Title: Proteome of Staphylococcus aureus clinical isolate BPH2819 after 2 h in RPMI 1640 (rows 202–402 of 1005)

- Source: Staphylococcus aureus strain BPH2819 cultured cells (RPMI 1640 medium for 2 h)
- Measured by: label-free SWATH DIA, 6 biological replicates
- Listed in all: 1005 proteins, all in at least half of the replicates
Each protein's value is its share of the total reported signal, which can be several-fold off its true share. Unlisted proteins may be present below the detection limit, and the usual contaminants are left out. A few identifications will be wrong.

Rank	Gene name	Description	Abundance (%)
202	ccpA	Catabolite control protein A	0.096
203	SACOL0220	nitric oxide dioxygenase	0.095
204	SACOL2000	aminotransferase class I/II-fold pyridoxal phosphate-dependent enzyme	0.094
205	gyrB	DNA gyrase subunit B	0.093
206	rplP	Large ribosomal subunit protein uL16	0.093
207	metG	Methionine--tRNA ligase	0.093
208	murA1	UDP-N-acetylglucosamine 1-carboxyvinyltransferase 1	0.092
209	hemB	Delta-aminolevulinic acid dehydratase	0.092
210	rplT	Large ribosomal subunit protein bL20	0.091
211	ezrA	Septation ring formation regulator EzrA	0.091
212	glmM	Phosphoglucosamine mutase	0.091
213	tyrS	Tyrosine--tRNA ligase	0.09
214	SACOL0426	Probable acetyl-CoA acyltransferase	0.089
215	leuS	Leucine--tRNA ligase	0.089
216	recA	Protein RecA	0.089
217	ftnA	Bacterial non-heme ferritin	0.088
218	SACOL0914	Fe-S cluster assembly ATPase SufC	0.087
219	budB	acetolactate synthase AlsS	0.085
220	SACOL2321	SDR family oxidoreductase	0.085
221	SACOL1020	Putative phosphoesterase SACOL1020	0.083
222	atpH	ATP synthase subunit delta	0.082
223	tpx	Thiol peroxidase	0.082
224	gyrA	DNA gyrase subunit A	0.081
225	cdr	Coenzyme A disulfide reductase	0.08
226	mgrA	HTH-type transcriptional regulator MgrA	0.079
227	SACOL2731	cold-shock protein	0.077
228	SACOL0799	siderophore ABC transporter substrate-binding protein	0.077
229	infC	Translation initiation factor IF-3	0.075
230	aldA	Putative aldehyde dehydrogenase AldA	0.075
231	greA	Transcription elongation factor GreA	0.075
232	rplN	Large ribosomal subunit protein uL14	0.075
233	atpG	ATP synthase gamma chain	0.075
234	fabG	3-oxoacyl-[acyl-carrier-protein] reductase FabG	0.075
235	prsA	Foldase protein PrsA	0.074
236	rpsP	Small ribosomal subunit protein bS16	0.074
237	sucD	Succinate--CoA ligase [ADP-forming] subunit alpha	0.074
238	pheT	Phenylalanine--tRNA ligase beta subunit	0.074
239	rpoZ	DNA-directed RNA polymerase subunit omega	0.074
240	rocD2	Ornithine aminotransferase 2	0.074
241	carA	Carbamoyl phosphate synthase small chain	0.073
242	rpsQ	Small ribosomal subunit protein uS17	0.073
243	SACOL2161	Probable uridylyltransferase SACOL2161	0.073
244	nusG	Transcription termination/antitermination protein NusG	0.072
245	SACOL0957	Putative peptidyl-prolyl cis-trans isomerase	0.071
246	SACOL2167	ABC transporter substrate-binding protein	0.071
247	SACOL2553	pyruvate oxidase	0.07
248	metK	S-adenosylmethionine synthase	0.07
249	SACOL2534	Putative NAD(P)H nitroreductase SACOL2534	0.068
250	rho	transcription termination factor Rho	0.068
251	zwf	glucose-6-phosphate dehydrogenase	0.067
252	folD	Bifunctional protein FolD	0.067
253	chdC	Coproheme decarboxylase	0.066
254	lacA	Galactose-6-phosphate isomerase subunit LacA	0.066
255	SACOL2178	NADP-dependent oxidoreductase	0.066
256	SACOL1987	Uncharacterized protein	0.066
257	infA	Translation initiation factor IF-1	0.065
258	clpX	ATP-dependent Clp protease ATP-binding subunit ClpX	0.064
259	atl	Bifunctional autolysin	0.063
260	SACOL1894	HIT family protein	0.063
261	SACOL0243	glycosyltransferase family 2 protein	0.063
262	glpK	Glycerol kinase	0.062
263	sdhA	succinate dehydrogenase flavoprotein subunit	0.062
264	grpE	Protein GrpE	0.062
265	SACOL1240	Uncharacterized protein SACOL1240	0.062
266	pbp2	penicillin-binding protein	0.062
267	spoVG	Putative septation protein SpoVG	0.062
268	srrA	Transcriptional regulatory protein SrrA	0.061
269	SACOL2597	Uncharacterized hydrolase SACOL2597	0.061
270	SACOL2293	octopine dehydrogenase	0.061
271	lacD	Tagatose 1,6-diphosphate aldolase	0.06
272	SACOL0596	Putative pyridoxal phosphate-dependent acyltransferase	0.06
273	moaB	Molybdenum cofactor biosynthesis protein B	0.06
274	SACOL1904	transcriptional regulator	0.059
275	tarI1	Ribitol-5-phosphate cytidylyltransferase 1	0.059
276	SACOL2175	alkaline shock response membrane anchor protein AmaP	0.059
277	SACOL1558	Bacilliredoxin SACOL1558	0.059
278	SACOL1794	thioredoxin	0.058
279	accC	acetyl-CoA carboxylase biotin carboxylase subunit	0.058
280	fabD	Malonyl CoA-acyl carrier protein transacylase	0.058
281	nrdF	class 1b ribonucleoside-diphosphate reductase subunit beta	0.058
282	nadE	NH(3)-dependent NAD(+) synthetase	0.058
283	SACOL1788	Maebl	0.058
284	SACOL1985	Uncharacterized protein SACOL1985	0.058
285	SACOL2525	ATP-binding cassette domain-containing protein	0.057
286	sufD	Fe-S cluster assembly protein SufD	0.057
287	sarR	HTH-type transcriptional regulator SarR	0.057
288	SACOL2136	SDR family oxidoreductase	0.057
289	polA	DNA polymerase I	0.057
290	SACOL2277	ferrichrome ABC transporter substrate-binding protein	0.056
291	ychF	redox-regulated ATPase YchF	0.055
292	prfA	Peptide chain release factor 1	0.055
293	pckA	Phosphoenolpyruvate carboxykinase (ATP)	0.054
294	atpF	ATP synthase subunit b	0.054
295	hemL2	Glutamate-1-semialdehyde 2,1-aminomutase 2	0.053
296	SACOL0861	cold-shock protein	0.053
297	hslU	ATP-dependent protease ATPase subunit HslU	0.052
298	SACOL1975	nicotinate phosphoribosyltransferase	0.052
299	murG	UDP-N-acetylglucosamine--N-acetylmuramyl-(pentapeptide) pyrophosphoryl-undecaprenol N-acetylglucosamine transferase	0.052
300	panB	3-methyl-2-oxobutanoate hydroxymethyltransferase	0.052
301	xpt	Xanthine phosphoribosyltransferase	0.052
302	gpsB	Cell cycle protein GpsB	0.051
303	hprK	HPr kinase/phosphorylase	0.051
304	ssaA2	Staphylococcal secretory antigen ssaA2	0.05
305	der	GTPase Der	0.05
306	SACOL0727	Probable transcriptional regulatory protein SACOL0727	0.05
307	trmFO	Methylenetetrahydrofolate--tRNA-(uracil-5-)-methyltransferase TrmFO	0.05
308	esxA	Type VII secretion system extracellular protein A	0.05
309	SACOL0617	3-hexulose-6-phosphate synthase	0.049
310	trpS	Tryptophan--tRNA ligase	0.049
311	SACOL0521	Nucleoid-associated protein SACOL0521	0.048
312	SACOL1836	NERD domain-containing protein	0.048
313	pyrR	Bifunctional protein PyrR	0.048
314	rocA	1-pyrroline-5-carboxylate dehydrogenase	0.048
315	groES	Co-chaperonin GroES	0.047
316	nagD	Acid sugar phosphatase	0.047
317	pdxT	Pyridoxal 5'-phosphate synthase subunit PdxT	0.047
318	qoxB	Probable quinol oxidase subunit 1	0.047
319	ddl	D-alanine--D-alanine ligase	0.046
320	rpoY	DNA-directed RNA polymerase subunit epsilon	0.046
321	pyrE	Orotate phosphoribosyltransferase	0.046
322	pdxK	Putative pyridoxine kinase	0.046
323	guaC	GMP reductase	0.045
324	rplI	Large ribosomal subunit protein bL9	0.045
325	SACOL1358	NERD domain-containing protein	0.045
326	SACOL1447	VOC domain-containing protein	0.045
327	purN	Phosphoribosylglycinamide formyltransferase	0.045
328	SACOL1239	Asp23/Gls24 family envelope stress response protein	0.045
329	SACOL0606	Cof-type HAD-IIB family hydrolase	0.044
330	hslO	33 kDa chaperonin	0.044
331	cysS	Cysteine--tRNA ligase	0.044
332	murC	UDP-N-acetylmuramate--L-alanine ligase	0.044
333	lacB	Galactose-6-phosphate isomerase subunit LacB	0.044
334	lepA	Elongation factor 4	0.044
335	SACOL1835	aldo/keto reductase	0.044
336	rsbW	Serine-protein kinase RsbW	0.043
337	pyrF	Orotidine 5'-phosphate decarboxylase	0.042
338	SACOL1588	aminopeptidase P family protein	0.042
339	cspA	Cold shock protein CspA	0.042
340	gltA	citrate synthase	0.041
341	ndk	Nucleoside diphosphate kinase	0.041
342	obg	GTPase Obg	0.04
343	SACOL1205	DivIVA domain-containing protein	0.04
344	SACOL1777	trypsin-like serine protease	0.04
345	SACOL1992	thioredoxin family protein	0.04
346	cvfB	Conserved virulence factor B	0.04
347	SACOL2156	chromosome partitioning protein ParA	0.039
348	fbp	Fructose-1,6-bisphosphatase class 3	0.039
349	pepS	aminopeptidase	0.039
350	mnmA	tRNA-specific 2-thiouridylase MnmA	0.039
351	rplR	Large ribosomal subunit protein uL18	0.039
352	gcvPB	Probable glycine dehydrogenase (decarboxylating) subunit 2	0.039
353	ebpS	Elastin-binding protein EbpS	0.039
354	rot	HTH-type transcriptional regulator rot	0.039
355	SACOL1378	UPF0154 protein SACOL1378	0.038
356	SACOL1787	3-deoxy-7-phosphoheptulonate synthase	0.038
357	def	Peptide deformylase	0.038
358	gcvPA	Probable glycine dehydrogenase (decarboxylating) subunit 1	0.037
359	SACOL0303	5'-nucleotidase, lipoprotein e(P4) family	0.037
360	SACOL0875	thioredoxin	0.037
361	sigA	RNA polymerase sigma factor SigA	0.037
362	SACOL1749	NAD-dependent malic enzyme 4	0.037
363	SACOL0707	dihydroxyacetone kinase subunit DhaK	0.037
364	traP	Signal transduction protein TRAP	0.037
365	sbi	Immunoglobulin-binding protein Sbi	0.036
366	dltC	D-alanyl carrier protein	0.036
367	SACOL2549	alpha/beta hydrolase	0.036
368	rplO	Large ribosomal subunit protein uL15	0.036
369	SACOL2532	N-acetyltransferase	0.035
370	SACOL0738	Uncharacterized protein	0.035
371	rex	Redox-sensing transcriptional repressor Rex	0.035
372	sarS	HTH-type transcriptional regulator SarS	0.035
373	luxS	S-ribosylhomocysteine lyase	0.035
374	SACOL2476	staphylopine-dependent metal ABC transporter substrate-binding protein CntA	0.035
375	SACOL2365	Uncharacterized lipoprotein SACOL2365	0.035
376	femX	Lipid II:glycine glycyltransferase	0.034
377	SACOL2711	UPF0312 protein SACOL2711	0.034
378	SACOL2663	PTS fructose transporter subunit IIC	0.034
379	fabH	Beta-ketoacyl-[acyl-carrier-protein] synthase III	0.034
380	SACOL0763	aldo/keto reductase	0.034
381	SACOL2131	DNA starvation/stationary phase protection protein	0.033
382	SACOL1724	NUDIX domain-containing protein	0.033
383	sdhB	succinate dehydrogenase iron-sulfur subunit	0.033
384	thrC	threonine synthase	0.033
385	SACOL1365	Cof-type HAD-IIB family hydrolase	0.032
386	SACOL1592	rhodanese-like domain-containing protein	0.032
387	rpmA	Large ribosomal subunit protein bL27	0.032
388	SACOL1802	YtxH domain-containing protein	0.032
389	glmU	Bifunctional protein GlmU	0.032
390	femA	Aminoacyltransferase FemA	0.032
391	hpt	Hypoxanthine-guanine phosphoribosyltransferase	0.032
392	SACOL1791	DNA translocase FtsK	0.031
393	cmk	Cytidylate kinase	0.031
394	rpiA	Ribose-5-phosphate isomerase A	0.031
395	SACOL1209	RluA family pseudouridine synthase	0.031
396	fumC	Fumarate hydratase class II	0.031
397	SACOL1672	UPF0297 protein SACOL1672	0.031
398	csd	Probable cysteine desulfurase	0.031
399	SACOL1651	ribosome assembly RNA-binding protein YhbY	0.031
400	glk	ROK family glucokinase	0.031
401	spsB	Signal peptidase IB	0.031
402	lacF	PTS system lactose-specific EIIA component	0.03